# Equus caballus PDZ and LIM domain 2 (mystique) (PDLIM2)

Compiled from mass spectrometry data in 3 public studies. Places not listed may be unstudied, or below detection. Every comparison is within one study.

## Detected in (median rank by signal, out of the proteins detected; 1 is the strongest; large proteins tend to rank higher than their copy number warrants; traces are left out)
- myofibroblasts	no. 1100 of 3200 (1 study)
- right atrium	no. 2300 of 3900 (2 studies, 2000 to 2600)
- left atrium	no. 2400 of 3800 (2 studies, 2100 to 2600)
- right ventricle	no. 2800 of 4600 (1 study)